**Pseudomonas aeruginosa PA4714 (DUF411 domain-containing protein)**

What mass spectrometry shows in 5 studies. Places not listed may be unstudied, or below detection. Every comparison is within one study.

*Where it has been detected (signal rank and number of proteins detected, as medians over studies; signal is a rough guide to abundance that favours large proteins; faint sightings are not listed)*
  cultured cells [no. 1600 of 2500 (4 studies, 710 to 2300)]

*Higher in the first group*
  hydrogen peroxide (2 h) vs untreated 2 h control, in Pseudomonas aeruginosa clinical isolate LESB58 grown in cation-adjusted Mueller-Hinton broth: 3.9-fold (n=4)
  oxaborole-resistant mutant 5 vs wild type, in Pseudomonas aeruginosa cultured in LB medium to early stationary phase: 13-fold (n=4)
  oxaborole-resistant mutant 7 vs wild type, in Pseudomonas aeruginosa cultured in LB medium to early stationary phase: 11-fold (n=4)
  oxaborole-resistant mutant 10 vs wild type, in Pseudomonas aeruginosa cultured in LB medium to early stationary phase: 26-fold (n=4)
  oxaborole-resistant mutant 11 vs wild type, in Pseudomonas aeruginosa cultured in LB medium to early stationary phase: 43-fold (n=4)

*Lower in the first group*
  carbenicillin (4 h) vs untreated 4 h control, in Pseudomonas aeruginosa clinical isolate LESB58 grown in cation-adjusted Mueller-Hinton broth: 6.3-fold (n=4)
  piperacillin (4 h) vs untreated 4 h control, in Pseudomonas aeruginosa clinical isolate LESB58 grown in cation-adjusted Mueller-Hinton broth: 2.5-fold (n=4)